## ADP-ribosylation factor GTPase-activating protein AGD3 (AGD3) in Arabidopsis thaliana [Q5W7F2]

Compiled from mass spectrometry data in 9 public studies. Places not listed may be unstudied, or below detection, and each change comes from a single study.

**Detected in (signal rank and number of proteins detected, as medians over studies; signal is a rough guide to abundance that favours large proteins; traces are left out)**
- cell suspension culture — rank 2400 of 4800 (1 study)
- root — rank 2700 of 4700 (2 studies, 2300 to 3100)
- whole plant — rank 7100 of 10000 (1 study)

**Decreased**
- Cvi-0 vs Col-0, imbibed seeds, polysomal fraction [seeds of Arabidopsis thaliana accession Cvi-0 vs seeds of Arabidopsis thaliana accession Col-0]: 3.4-fold (n=3)
- light-grown vs dark-grown [Arabidopsis thaliana cell suspension cultures]: 1.6-fold (n=4)

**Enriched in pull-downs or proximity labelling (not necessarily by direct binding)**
- PNET1-TurboID pull-down vs wild type [streptavidin pull-downs of biotinylated proteins from 4-day-old Arabidopsis thaliana seedlings]: quantified only in PNET1-TurboID (n=2)
- ERC1-TurboID pull-down vs TurboID alone [streptavidin pull-downs of biotinylated proteins from Arabidopsis thaliana seedlings expressing TurboID]: 4.5-fold (n=3)
- NRL5-miniTurbo pull-down vs promoter-only YFP-miniTurbo, both under low water potential [miniTurbo proximity-labelling pull-downs from Arabidopsis thaliana seedlings]: 2.4-fold (n=4)
- NRL5 P335L-miniTurbo pull-down vs promoter-only YFP-miniTurbo, both on control plates [miniTurbo proximity-labelling pull-downs from Arabidopsis thaliana seedlings]: 2.7-fold (n=6)

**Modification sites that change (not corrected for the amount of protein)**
- S347 phosphorylation (Q5W7F2): phosphate vs phosphate-starved [Arabidopsis thaliana suspension cell cultures]: quantified only in phosphate (n=4)
- S351 phosphorylation (Q5W7F2): phosphate vs phosphate-starved [Arabidopsis thaliana suspension cell cultures]: quantified only in phosphate (n=4)